**C46H11.2 (Flavin-containing monooxygenase), Caenorhabditis elegans**

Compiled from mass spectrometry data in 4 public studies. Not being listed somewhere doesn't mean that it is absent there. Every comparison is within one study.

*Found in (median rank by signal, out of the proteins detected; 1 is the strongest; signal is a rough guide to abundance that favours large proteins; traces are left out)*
• young adult	no. 1800 of 4900 (1 study)
• whole organism	no. 3400 of 5300 (1 study)
• L4 larva	no. 3800 of 6000 (1 study)

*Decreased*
• insoluble protein aggregates from Caenorhabditis elegans | day 6 vs day 0, wild type | quantified only in wt D0 (n=3)